# Epidermal growth factor receptor pathway substrate 8 (EPS8) in Canis lupus [J9P1R0]

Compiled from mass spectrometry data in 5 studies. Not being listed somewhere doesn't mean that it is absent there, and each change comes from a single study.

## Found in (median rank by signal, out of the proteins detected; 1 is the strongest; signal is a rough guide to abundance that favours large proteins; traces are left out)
- SI-6 cells (Canis lupus familiaris with Influenza A virus) [#900 of 1300 (1 study)]
- endothelial colony-forming cells [#2700 of 7200 (1 study)]

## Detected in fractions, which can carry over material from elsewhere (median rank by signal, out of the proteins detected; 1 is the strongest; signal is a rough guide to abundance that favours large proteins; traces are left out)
- MDCK cells, extracellular vesicles [#53 of 570 (1 study)]
- distal colon, mucus [#790 of 3600 (1 study)]

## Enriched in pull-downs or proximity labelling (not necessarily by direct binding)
- streptavidin pull-downs of APEX2 proximity-labelled proteins from MDCK-II cells | Pals1-APEX2-EGFP with H2O2 (0 min) vs no-peroxide control | 32× (n=3)